Rattus norvegicus Opcml, Opioid-binding protein/cell adhesion molecule [P32736]

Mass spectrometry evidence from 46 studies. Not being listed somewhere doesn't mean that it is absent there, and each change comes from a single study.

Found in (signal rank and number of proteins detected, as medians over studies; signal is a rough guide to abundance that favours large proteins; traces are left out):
• hippocampus | no. 270 of 3800 (10 studies, middle half 250 to 440)
• neocortex | no. 380 of 3300 (1 study)
• medial amygdala | no. 480 of 4500 (1 study)
• medial prefrontal cortex | no. 610 of 4500 (1 study)
• nucleus accumbens | no. 730 of 5900 (2 studies, 570 to 880)
• frontal cortex | no. 720 of 5800 (2 studies, 500 to 940)
• cerebrospinal fluid | no. 220 of 480 (1 study)
• oligodendrocyte precursor cells | no. 610 of 3400 (1 study)
• spinal cord | no. 750 of 4900 (3 studies, 360 to 1800)
• cortical neurons | no. 630 of 3300 (2 studies, 550 to 700)
• brain | no. 580 of 2800 (7 studies, 190 to 1100)
• lateral septum | no. 860 of 3800 (1 study)
• visual cortex | no. 990 of 1900 (1 study)
• spinal dorsal horn | no. 1100 of 1700 (1 study)
• neurointermediate lobe of pituitary | no. 2400 of 7400 (2 studies, 2100 to 2600)
• trigeminal ganglion | no. 1900 of 4800 (1 study)
• cerebellum molecular layer | no. 2200 of 5100 (1 study)
• cerebral cortex | no. 2400 of 3900 (1 study)
• cerebellar white matter | no. 3300 of 4900 (1 study)
• heart | no. 4600 of 6700 (1 study)

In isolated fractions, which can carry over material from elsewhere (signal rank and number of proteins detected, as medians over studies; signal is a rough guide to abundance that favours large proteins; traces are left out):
• cortical neurons, cell surface | no. 4 of 830 (1 study)
• brain, synaptic vesicles | no. 140 of 2300 (2 studies, 110 to 170)
• frontal cortex, synaptosomes | no. 310 of 6700 (1 study)
• hippocampus, synaptoneurosomes | no. 250 of 3800 (1 study)
• hippocampus, synaptosomes | no. 230 of 2100 (1 study)
• prefrontal cortex, non-synaptic mitochondria | no. 260 of 960 (1 study)
• striatum, membranes | no. 520 of 2400 (1 study)
• prefrontal cortex, synaptosomes | no. 530 of 1800 (1 study)
• cultured neurons, membranes | no. 640 of 2300 (1 study)

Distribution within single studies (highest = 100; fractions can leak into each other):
• brain 100, spleen 2, lung 1

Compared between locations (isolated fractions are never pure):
• Rattus norvegicus brain; synaptic vesicle fraction vs synaptosome fraction: 2.5× higher (n=3)